## Phosphoproteome of rat L6 myotubes under hyperosmotic stress (1 to 220 of 2208)

Differentiated rat L6 myotubes were exposed to hyperosmotic medium, which shrinks cells and activates volume-regulatory and stress kinase pathways, as one of several conditions screened as mimics of exercise signalling. Phosphopeptides from whole-cell lysates were compared with myotubes in normal medium by label-free mass spectrometry.

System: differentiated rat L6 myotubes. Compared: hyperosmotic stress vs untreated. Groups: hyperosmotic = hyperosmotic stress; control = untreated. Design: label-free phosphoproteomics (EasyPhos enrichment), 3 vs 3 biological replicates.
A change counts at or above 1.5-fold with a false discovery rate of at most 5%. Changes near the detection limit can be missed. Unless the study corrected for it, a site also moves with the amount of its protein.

Of 7862 phosphorylation sites tested, 1223 were higher and 985 lower in “hyperosmotic” than in “control”.

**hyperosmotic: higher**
Naca T191 (Nascent polypeptide associated complex subunit alpha) [M0R9L0]: 25-fold, 3/3 agree; Ktn1 T71 (Kinectin 1) [D4A4Z9]: 22-fold, 2/2 agree; Crip2 S104 (Cysteine-rich protein 2) [P36201]: 20-fold, 3/3 agree; Chmp2b S187 (Charged multivesicular body protein 2B) [F1M8B7]: 19-fold, 3/3 agree; Gab2 T284 (GRB2-associated-binding protein 2) [Q9EQH1]: 18-fold, 3/3 agree; Wdr37 S22 (WD repeat-containing protein 37) [D3ZQ02]: 17-fold, 3/3 agree; Atf7 T51 (Cyclic AMP-dependent transcription factor ATF-7) [G3V7X9]: 16-fold, 3/3 agree; Atf7 T53 (Cyclic AMP-dependent transcription factor ATF-7) [G3V7X9]: 16-fold, 3/3 agree; Bag3 S201 [Q5U2U8]: 14-fold, 3/3 agree; Rragc S381 (Ras-related GTP-binding protein) [Q0D2L6]: 14-fold, 3/3 agree; Synpo2l S876 (Synaptopodin 2-like) [D3ZZ68]: 14-fold, 3/3 agree; Synpo2l T873 (Synaptopodin 2-like) [D3ZZ68]: 14-fold, 3/3 agree; Tlk2 S117 (Tousled-like kinase 2) [F1LPP2]: 13-fold, 3/3 agree; Cirbp S159 (Cold-inducible RNA-binding protein) [P60825]: 13-fold, 2/2 agree; Fxr1 T398 (RNA-binding protein FXR1) [Q5XI81]: 12-fold, 3/3 agree; Slc12a2 T203 and/or T208 (Solute carrier family 12 member 2) [E9PTX9]: 12-fold, 3/3 agree; Bag3 S198 [Q5U2U8]: 12-fold, 3/3 agree; Prkca S10 (Protein kinase C alpha type) [P05696]: 12-fold, 2/2 agree; Prkca S13 (Protein kinase C alpha type) [P05696]: 12-fold, 3/3 agree; Neb S5251 (Nebulin) [F1M1J2]: 12-fold, 3/3 agree; Cdv3 S8 (Protein CDV3 homolog) [Q5XIM5]: 12-fold, 3/3 agree; Pcm1 S1382 (Pericentriolar material 1) [A0A0G2K0X1]: 11-fold, 3/3 agree.
Usp32 S1199 (Ubiquitin carboxyl-terminal hydrolase) [D3ZBB7]: 11-fold, 2/2 agree; Sec22b S177 (Vesicle-trafficking protein SEC22b) [Q4KM74]: 11-fold, 2/2 agree; Ythdc2 S1203 [D3ZIV8]: 11-fold, 3/3 agree; Srp14 S45 (Signal recognition particle 14 kDa protein) [B2RYW7]: 11-fold, 3/3 agree; Ahnak S5119 (AHNAK nucleoprotein) [A0A0G2JUA5]: 11-fold, 3/3 agree; Ccs S267 (Copper chaperone for superoxide dismutase) [Q9JK72]: 11-fold, 3/3 agree; C2cd5 S293 (C2 calcium-dependent domain containing 5) [D4A5B3]: 11-fold, 3/3 agree; Optn S346 (Optineurin) [Q8R5M4]: 10-fold, 3/3 agree; Serbp1 S203 (SERPINE1 mRNA-binding protein 1) [Q6AXS5]: 10-fold, 3/3 agree; Lmo7 S702 (LIM domain 7) [A0A0G2K8R3]: 10-fold, 2/2 agree; Itsn1 S318 (Intersectin-1) [Q9WVE9]: 10-fold, 3/3 agree; Rrp1b S538 (Ribosomal RNA processing 1B) [D3ZY39]: 10-fold, 3/3 agree; Pbrm1 S31 (Polybromo 1) [D3ZT52]: 9.6-fold, 3/3 agree; Tsc22d4 S116 and/or S123 (TSC22 domain family protein 4) [Q3B8N7]: 9.5-fold, 3/3 agree; Ahnak S4960 (AHNAK nucleoprotein) [A0A0G2JUA5]: 9.2-fold, 3/3 agree; Plekhm1 S433 (Pleckstrin homology domain-containing family M member 1) [Q5PQS0]: 9.2-fold, 2/2 agree; Sec22b S137 (Vesicle-trafficking protein SEC22b) [Q4KM74]: 9.1-fold, 3/3 agree; Akap1 S425 (A-kinase anchor protein 1, mitochondrial) [O88884]: 9.1-fold, 3/3 agree; Tmem63b S111 (Transmembrane protein 63B) [D4A105]: 9-fold, 3/3 agree; Klc2 S611 (Kinesin light chain) [B2GV74]: 8.8-fold, 3/3 agree; Yap1 S363 (Transcriptional coactivator YAP1) [Q2EJA0]: 8.8-fold, 3/3 agree; Ahnak2 S4289 [F1LUD3]: 8.6-fold, 3/3 agree.
Plec S4395 (Plectin) [P30427]: 8.6-fold, 3/3 agree; Riox1 S65 (Ribosomal oxygenase 1) [D3ZU57]: 8.5-fold, 3/3 agree; Arpp19 S104 (cAMP-regulated phosphoprotein 19) [Q712U5]: 8.4-fold, 3/3 agree; Sec16a S2031 (Protein transport protein sec16) [D3ZN76]: 8.3-fold, 3/3 agree; Riox1 S62 (Ribosomal oxygenase 1) [D3ZU57]: 8.3-fold, 3/3 agree; Plekhm1 S430 (Pleckstrin homology domain-containing family M member 1) [Q5PQS0]: 8.2-fold, 3/3 agree; Crebbp S120 (Histone lysine acetyltransferase CREBBP) [Q6JHU9]: 8.2-fold, 3/3 agree; Arhgef18 T729 (Rho/Rac guanine nucleotide exchange factor 18) [F1LT94]: 8.1-fold, 3/3 agree; Arhgef1 S301 (Rho guanine nucleotide exchange factor 1) [Q9Z1I6]: 8.1-fold, 3/3 agree; Fbln2 S362 (Fibulin-2) [G3V6X1]: 8-fold, 3/3 agree; Styx S193 (Serine/threonine/tyrosine interacting protein) [D3ZH31]: 8-fold, 3/3 agree; Ahnak T4963 (AHNAK nucleoprotein) [A0A0G2JUA5]: 8-fold, 3/3 agree; Naca S770 (Nascent polypeptide associated complex subunit alpha) [M0R9L0]: 7.6-fold, 2/2 agree; Eif2s2 T11 [Q6P685]: 7.5-fold, 3/3 agree; Flnc S2628 (Filamin-C) [D3ZHA0]: 7.4-fold, 3/3 agree; C2cd2l S674 (RCG58016) [Q5U2P5]: 7.4-fold, 3/3 agree; Mapk14 T180 and/or Y182 (Mitogen-activated protein kinase 14) [P70618]: 7.3-fold, 3/3 agree; Mapk9 T183 and/or Y185 (Mitogen-activated protein kinase 9) [P49186]: 7.1-fold, 3/3 agree; Larp4b S568 (La ribonucleoprotein 4B) [D3ZF45]: 7-fold, 3/3 agree; Dlg2 S328 (Disks large homolog 2) [Q63622]: 6.9-fold, 3/3 agree; Ehbp1l1 S1443 (EH domain binding protein 1-like 1) [A0A0G2K6R8]: 6.8-fold, 3/3 agree; Itga6 S1064 (Integrin subunit alpha 6) [G3V667]: 6.8-fold, 3/3 agree.
Ahctf1 S2195 and/or S2199 (AT hook containing transcription factor 1) [D3ZZZ0]: 6.8-fold, 3/3 agree; Naca S1249 (Nascent polypeptide associated complex subunit alpha) [M0R9L0]: 6.8-fold, 3/3 agree; Nf1 S2481 (Neurofibromin) [P97526]: 6.7-fold, 3/3 agree; Cavin4 S257 (Caveolae-associated protein 4) [B1PRL5]: 6.7-fold, 3/3 agree; CEFIP S879 (Cardiac-enriched FHL2-interacting protein) [M0RD54]: 6.6-fold, 3/3 agree; Map4 S324 (Microtubule-associated protein 4) [Q5M7W5]: 6.6-fold, 3/3 agree; Cirbp S150 (Cold-inducible RNA-binding protein) [P60825]: 6.6-fold, 3/3 agree; Camk2g S325 (Calcium/calmodulin-dependent protein kinase type II subunit gamma) [P11730]: 6.6-fold, 3/3 agree; Ahnak S178 (AHNAK nucleoprotein) [A0A0G2JUA5]: 6.5-fold, 3/3 agree; Abcc1 S918 (Multidrug resistance-associated protein 1) [Q8CG09]: 6.5-fold, 2/2 agree; Clip2/Clip1 S353 (CAP-Gly domain-containing linker protein 2) [O55156]: 6.4-fold, 3/3 agree; Srp19 S135 (Signal recognition particle 19 kDa protein) [B2RZ66]: 6.4-fold, 3/3 agree; Eif4h S24 (Eukaryotic translation initiation factor 4H) [Q5XI72]: 6.3-fold, 3/3 agree; Klc2 S608 (Kinesin light chain) [B2GV74]: 6.3-fold, 3/3 agree; Cnot2 S72 (CCR4-NOT transcription complex subunit 2) [Q5PPJ8]: 6.3-fold, 3/3 agree; Adgre5 S883 (Adhesion G protein-coupled receptor E5) [A0A0G2JSI4]: 6.2-fold, 2/2 agree; CEFIP S882 (Cardiac-enriched FHL2-interacting protein) [M0RD54]: 6.1-fold, 3/3 agree; Ranbp3 S61 (RAN binding protein 3) [M0R5Q3]: 6.1-fold, 3/3 agree; Ppfibp1 S561 (PPFIA binding protein 1) [A0A0G2K781]: 6.1-fold, 3/3 agree; Morc3 S242 (MORC family CW-type zinc finger 3) [D4A552]: 6-fold, 3/3 agree; Morc3 S238 (MORC family CW-type zinc finger 3) [D4A552]: 6-fold, 3/3 agree; Stk39 S380 (STE20/SPS1-related proline-alanine-rich protein kinase) [O88506]: 5.9-fold, 3/3 agree.
Plec S1557 (Plectin) [P30427]: 5.9-fold, 3/3 agree; Sbf1 S1047 (SET binding factor 1) [M0RAP5]: 5.9-fold, 3/3 agree; Dab2 S729 (Disabled homolog 2) [O88797]: 5.9-fold, 3/3 agree; Rtn4 S295 (Reticulon-4) [Q9JK11]: 5.8-fold, 3/3 agree; Nes S1131 (Nestin) [P21263]: 5.8-fold, 3/3 agree; Jpt1 S87 (Jupiter microtubule associated homolog 1) [Q6AXU6]: 5.8-fold, 3/3 agree; Crtc1 S584 and/or S587 (CREB-regulated transcription coactivator 1) [Q157S1]: 5.8-fold, 3/3 agree; Prrc2a S455 (Protein PRRC2A) [Q6MG48]: 5.8-fold, 2/2 agree; Dync1li1 S414 (Cytoplasmic dynein 1 light intermediate chain 1) [Q9QXU8]: 5.8-fold, 3/3 agree; Dlg2 S323 (Disks large homolog 2) [Q63622]: 5.7-fold, 3/3 agree; Arhgef12 S341 (Rho guanine nucleotide exchange factor 12) [D3ZYR0]: 5.7-fold, 3/3 agree; Ppp1r13l S102 (Protein phosphatase 1, regulatory subunit 13 like) [F1LW07]: 5.7-fold, 3/3 agree; Tlk2 S99 (Tousled-like kinase 2) [F1LPP2]: 5.7-fold, 3/3 agree; Ciapin1 S181 (Anamorsin) [Q5XID1]: 5.7-fold, 3/3 agree; Ssr3 S105 (Translocon-associated protein subunit gamma) [Q08013]: 5.7-fold, 3/3 agree; Sec14l1 S579 (SEC14-like lipid binding 1) [D3ZKG3]: 5.6-fold, 3/3 agree; Tmem63b S114 (Transmembrane protein 63B) [D4A105]: 5.6-fold, 3/3 agree; Akap13 S770 (A-kinase anchor protein 13) [F1M3G7]: 5.6-fold, 3/3 agree; Ldb3 S112 (LIM domain binding 3) [A0A096MKD4]: 5.6-fold, 3/3 agree; Naca S1125 (Nascent polypeptide associated complex subunit alpha) [M0R9L0]: 5.6-fold, 3/3 agree; Bltp3b S952 (Bridge-like lipid transfer protein family member 3B) [M0R8V0]: 5.6-fold, 3/3 agree; Smarcad1 T54 (SWI/SNF-related matrix-associated actin-dependent regulator of chromatin subfamily A containing DEAD/H box 1) [D3Z9Z9]: 5.6-fold, 3/3 agree.

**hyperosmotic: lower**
Dclk1 T29 (Serine/threonine-protein kinase DCLK1) [O08875]: 120-fold, 2/2 agree; Cavin2 T367 (Caveolae-associated protein 2) [Q66H98]: 69-fold, 2/2 agree; Tra2b S83 (Transformer-2 protein homolog beta) [P62997]: 32-fold, 2/2 agree; Camk2d T353 (Calcium/calmodulin-dependent protein kinase type II subunit delta) [P15791]: 30-fold, 3/3 agree; Tra2b S85 and/or S87 (Transformer-2 protein homolog beta) [P62997]: 25-fold, 3/3 agree; Lima1 S230 (LIM domain and actin-binding protein 1) [F1LR10]: 24-fold, 2/2 agree; Srsf4 S299 and/or S301 and/or S303 (Serine and arginine rich splicing factor 4) [G3V798]: 22-fold, 3/3 agree; Srrm2 S611 and/or S613 and/or T615 (Serine/arginine repetitive matrix 2) [A0A0G2K2M9]: 22-fold, 3/3 agree; Marcks S141 (Myristoylated alanine-rich C-kinase substrate) [P30009]: 19-fold, 2/2 agree; Dennd2b S367 (DENN domain containing 2B) [D4A9H6]: 18-fold, 2/2 agree.
Tbc1d10b T217 (TBC1 domain family, member 10b) [D3ZSY8]: 18-fold, 2/2 agree; Fcho2 S528 (F-BAR domain only protein 2) [D3ZYR1]: 18-fold, 2/2 agree; Srrm2 S1879 (Serine/arginine repetitive matrix 2) [A0A0G2K2M9]: 17-fold, 3/3 agree; Srrm2 S437 (Serine/arginine repetitive matrix 2) [A0A0G2K2M9]: 17-fold, 3/3 agree; Srsf7 S157 and/or S159 (Serine/arginine-rich splicing factor 7) [D4A720]: 16-fold, 3/3 agree; Insr S1348 (Insulin receptor) [P15127]: 15-fold, 2/2 agree; Cbx3 S93 (Chromobox 3) [Q5RJK5]: 15-fold, 2/2 agree; Srrm2 S699 and/or S701 and/or S703 (Serine/arginine repetitive matrix 2) [A0A0G2K2M9]: 14-fold, 3/3 agree; Rasal2 S781 (RAS protein activator like 2) [A0A0G2JTA7]: 14-fold, 3/3 agree; Srsf1 S205 (Serine/arginine-rich splicing factor 1) [D4A9L2]: 14-fold, 3/3 agree.
Tbc1d10b S231 (TBC1 domain family, member 10b) [D3ZSY8]: 13-fold, 2/2 agree; LOC100909715 S66 [D4A3X1]: 13-fold, 3/3 agree; Ahnak S5313 (AHNAK nucleoprotein) [A0A0G2JUA5]: 13-fold, 3/3 agree; Rbm8a S166 and/or S168 (RNA-binding protein 8A) [Q27W01]: 13-fold, 3/3 agree; Map7d1 S95 (MAP7 domain containing 1) [A0A8I5ZM56]: 12-fold, 3/3 agree; Map7d1 T99 (MAP7 domain containing 1) [A0A8I5ZM56]: 12-fold, 3/3 agree; Cavin2 S295 (Caveolae-associated protein 2) [Q66H98]: 12-fold, 3/3 agree; Styxl2 S963 (Serine/threonine/tyrosine interacting like 2) [D3ZRM0]: 12-fold, 3/3 agree; Cttn S370 (Src substrate cortactin) [Q66HL2]: 12-fold, 3/3 agree; Srrm2 T1695 (Serine/arginine repetitive matrix 2) [A0A0G2K2M9]: 11-fold, 3/3 agree.
Prpf38a S260 and/or S262 (Pre-mRNA-splicing factor 38B) [D3ZGL5]: 11-fold, 3/3 agree; Macf1 S5352 and/or S5356 (Microtubule-actin cross-linking factor 1) [D3ZHV2]: 11-fold, 2/2 agree; Srrm2 S760 (Serine/arginine repetitive matrix 2) [A0A0G2K2M9]: 10-fold, 2/2 agree; Srrm2 S758 (Serine/arginine repetitive matrix 2) [A0A0G2K2M9]: 10-fold, 2/2 agree; Rasal2 S876 and/or S879 (RAS protein activator like 2) [A0A0G2JTA7]: 10-fold, 3/3 agree; Tbc1d10b S234 (TBC1 domain family, member 10b) [D3ZSY8]: 10-fold, 3/3 agree; Fxr1 S477 and/or S479 (RNA-binding protein FXR1) [Q5XI81]: 10-fold, 3/3 agree; Srrm2 S1686 and/or S1690 (Serine/arginine repetitive matrix 2) [A0A0G2K2M9]: 10-fold, 3/3 agree; Srrm2 S721 (Serine/arginine repetitive matrix 2) [A0A0G2K2M9]: 10-fold, 3/3 agree; Nes S927 (Nestin) [P21263]: 10-fold, 3/3 agree.
Srsf11 S394 (Serine and arginine rich splicing factor 11) [A0A0G2QC38]: 10-fold, 3/3 agree; Styxl2 S1070 (Serine/threonine/tyrosine interacting like 2) [D3ZRM0]: 9.9-fold, 2/2 agree; Styxl2 S1074 (Serine/threonine/tyrosine interacting like 2) [D3ZRM0]: 9.9-fold, 2/2 agree; Srsf11 S396 and/or S398 (Serine and arginine rich splicing factor 11) [A0A0G2QC38]: 9.7-fold, 3/3 agree; Styxl2 S955 (Serine/threonine/tyrosine interacting like 2) [D3ZRM0]: 9.6-fold, 2/2 agree; Tbc1d10b T135 (TBC1 domain family, member 10b) [D3ZSY8]: 9.4-fold, 2/2 agree; Srrm1 S716 and/or S718 (Serine/arginine repetitive matrix protein 1) [B2RYB3]: 9.4-fold, 3/3 agree; Tcof1 S168 and/or T170 (Treacle ribosome biogenesis factor 1) [D4A206]: 9.3-fold, 2/2 agree; Srrm2 S1652 (Serine/arginine repetitive matrix 2) [A0A0G2K2M9]: 9.1-fold, 3/3 agree; Srrm2 S1650 (Serine/arginine repetitive matrix 2) [A0A0G2K2M9]: 9.1-fold, 3/3 agree.
Rb1cc1 S281 (RB1-inducible coiled-coil protein 1) [D3ZHK4]: 8.8-fold, 2/2 agree; Styxl2 S432 (Serine/threonine/tyrosine interacting like 2) [D3ZRM0]: 8.8-fold, 3/3 agree; Mid1 S96 (E3 ubiquitin-protein ligase Midline-1) [P82458]: 8.7-fold, 3/3 agree; Mid1 S92 (E3 ubiquitin-protein ligase Midline-1) [P82458]: 8.7-fold, 3/3 agree; Ptpn14 S620 (Protein-tyrosine-phosphatase) [A0A0G2K2N0]: 8.7-fold, 2/2 agree; Ppp2r5e S34 (Serine/threonine-protein phosphatase 2A 56 kDa regulatory subunit) [D3ZHI9]: 8.6-fold, 3/3 agree; Srrm1 S728 and/or T730 (Serine/arginine repetitive matrix protein 1) [B2RYB3]: 8.4-fold, 3/3 agree; Hmga1 S103 (High mobility group protein HMG-I/HMG-Y) [Q8K585]: 8.3-fold, 3/3 agree; Srsf7 S163 (Serine/arginine-rich splicing factor 7) [D4A720]: 8.2-fold, 3/3 agree; Nes S685 (Nestin) [P21263]: 8.2-fold, 3/3 agree.
Tmpo S183 (Lamina-associated polypeptide 2, isoform beta) [Q62733]: 8-fold, 2/2 agree; Tenm2 T45 (Teneurin-2) [Q9R1K2]: 7.9-fold, 3/3 agree; Tenm2 S42 (Teneurin-2) [Q9R1K2]: 7.9-fold, 3/3 agree; Htatsf1 T748 (17S U2 SnRNP complex component HTATSF1) [D4A997]: 7.8-fold, 3/3 agree; Ppfibp1 T375 (PPFIA binding protein 1) [A0A0G2K781]: 7.8-fold, 2/2 agree; Psen1 T371 (Presenilin-1) [P97887]: 7.7-fold, 3/3 agree; Ajuba S143 (LIM domain-containing protein ajuba) [Q5U2Z2]: 7.6-fold, 2/2 agree; Dnm1 S777 (Dynamin-1) [P21575]: 7.6-fold, 2/2 agree; Psen1 S372 (Presenilin-1) [P97887]: 7.5-fold, 3/3 agree; Styxl2 S552 (Serine/threonine/tyrosine interacting like 2) [D3ZRM0]: 7.3-fold, 3/3 agree.
Srrm2 S1928 (Serine/arginine repetitive matrix 2) [A0A0G2K2M9]: 7.3-fold, 3/3 agree; Psen1 S368 (Presenilin-1) [P97887]: 7.2-fold, 3/3 agree; Tor1aip1 S231 (Torsin-1A-interacting protein 1) [Q5PQX1]: 7.1-fold, 3/3 agree; Hnrnpc S234 (Heterogeneous nuclear ribonucleoprotein C) [G3V9R8]: 7.1-fold, 3/3 agree; Eml4 S79 (Echinoderm microtubule-associated protein-like 4) [A0A0G2K2Z0]: 7.1-fold, 3/3 agree; Safb S577 and/or S579 (Scaffold attachment factor B1) [O88453]: 7-fold, 2/2 agree; Cavin2 S358 (Caveolae-associated protein 2) [Q66H98]: 7-fold, 2/2 agree; Tns1 S982 (Tensin 1) [F1LN42]: 7-fold, 3/3 agree; Septin5 S327 (Septin-5) [Q9JJM9]: 7-fold, 2/2 agree; Tle3 T328 (Transducin-like enhancer protein 3) [Q9JIT3]: 7-fold, 3/3 agree.
Tns1 S985 (Tensin 1) [F1LN42]: 6.9-fold, 3/3 agree; Nfic S337 (Nuclear factor 1) [O70188]: 6.9-fold, 3/3 agree; Tle3 T334 (Transducin-like enhancer protein 3) [Q9JIT3]: 6.8-fold, 3/3 agree; Gripap1 S684 (GRIP1-associated protein 1) [Q9JHZ4]: 6.8-fold, 2/2 agree; Palld S395 (Palladin) [P0C5E3]: 6.8-fold, 2/2 agree; Styxl2 S624 (Serine/threonine/tyrosine interacting like 2) [D3ZRM0]: 6.8-fold, 2/2 agree; Srrm2 S1916 and/or S1918 (Serine/arginine repetitive matrix 2) [A0A0G2K2M9]: 6.8-fold, 3/3 agree; Sirt1 T338 (NAD-dependent protein deacetylase sirtuin-1) [A0A0G2JZ79]: 6.8-fold, 2/2 agree; Styxl2 S434 (Serine/threonine/tyrosine interacting like 2) [D3ZRM0]: 6.8-fold, 3/3 agree; Ccdc6 S352 (Coiled-coil domain containing 6) [D4AEK9]: 6.7-fold, 3/3 agree.
Srrm2 S433 (Serine/arginine repetitive matrix 2) [A0A0G2K2M9]: 6.6-fold, 3/3 agree; Rb1cc1 T250 (RB1-inducible coiled-coil protein 1) [D3ZHK4]: 6.5-fold, 3/3 agree; Map1a S319 and/or S322 (Microtubule-associated protein 1A) [P34926]: 6.5-fold, 2/2 agree; Kif13b S1391 (Kinesin-like protein) [Q70AM4]: 6.5-fold, 3/3 agree; Cdk12 S340 and/or S342 and/or S344 (Cyclin-dependent kinase 12) [Q3MJK5]: 6.3-fold, 3/3 agree; Ubap2l S609 [A0A0G2JYC6]: 6.2-fold, 3/3 agree; Mapk6 S189 (Mitogen-activated protein kinase 6) [P27704]: 6.2-fold, 2/2 agree; Srrm2 S432 (Serine/arginine repetitive matrix 2) [A0A0G2K2M9]: 6.1-fold, 3/3 agree; Ppp4r3a S665 (Protein phosphatase 4, regulatory subunit 3A) [D4ABC4]: 6.1-fold, 3/3 agree; Map4k4 S673 and/or S675 (non-specific serine/threonine protein kinase) [A0A0G2K7W4]: 6-fold, 2/2 agree.
Zranb2 S290 (Zinc finger Ran-binding domain-containing protein 2) [O35986]: 6-fold, 3/3 agree; Zranb2 S294 (Zinc finger Ran-binding domain-containing protein 2) [O35986]: 6-fold, 3/3 agree; Pacsin2 S377 (Protein kinase C and casein kinase substrate in neurons 2 protein) [Q9QY17]: 5.9-fold, 3/3 agree; Kif21b S1266 (Kinesin-like protein KIF21B) [F1M5N7]: 5.8-fold, 3/3 agree; Kif21b S1269 (Kinesin-like protein KIF21B) [F1M5N7]: 5.8-fold, 3/3 agree; Phldb2 S333 (Pleckstrin homology-like domain, family B, member 2) [D3ZTL3]: 5.8-fold, 3/3 agree; Ccdc88a S1343 (Coiled coil domain containing 88A) [D3ZYD7]: 5.8-fold, 2/2 agree; Srrm2 S1881 and/or T1883 (Serine/arginine repetitive matrix 2) [A0A0G2K2M9]: 5.8-fold, 3/3 agree; Fip1l1 S438 (Pre-mRNA 3'-end-processing factor FIP1) [Q5U317]: 5.8-fold, 3/3 agree; Git2 S510 (ARF GTPase-activating protein GIT2) [Q66H91]: 5.8-fold, 2/2 agree.

The NKCC1 cotransporter gained phosphorylation at T203/T208, its N-terminal threonines that the WNK-SPAK/OSR1 pathway phosphorylates in response to cell shrinkage. Many serine/arginine-rich splicing regulators, including SRSF1, SRSF4, SRSF7, Tra2b and SRRM2, lost phosphorylation, and a broad share of sites shifted, as expected for a severe stress.